Viral transcription factor IE2 (UL122), Human cytomegalovirus

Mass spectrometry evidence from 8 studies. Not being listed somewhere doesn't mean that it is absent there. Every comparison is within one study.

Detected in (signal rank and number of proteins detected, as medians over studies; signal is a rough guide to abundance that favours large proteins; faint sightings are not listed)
  HFFF2 cells (Homo sapiens with Human betaherpesvirus 5); no. 150 of 6800 (1 study)
  fibroblasts (Homo sapiens with human cytomegalovirus); no. 230 of 6600 (1 study)
  HFFF-TERT fibroblasts (Homo sapiens with Human betaherpesvirus 5); no. 320 of 7000 (2 studies, 190 to 450)
  fibroblasts (Homo sapiens with Human betaherpesvirus 5); no. 430 of 6900 (1 study)
  HFFF-TERT fibroblasts (Homo sapiens with human cytomegalovirus); no. 900 of 5800 (1 study)

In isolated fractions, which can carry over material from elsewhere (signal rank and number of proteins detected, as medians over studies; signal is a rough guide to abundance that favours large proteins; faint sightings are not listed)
  HF-TERT fibroblasts, cell surface (Homo sapiens with human cytomegalovirus); no. 180 of 1700 (1 study)
  virions (Human betaherpesvirus 5 with Homo sapiens); no. 340 of 2300 (2 studies, 230 to 460)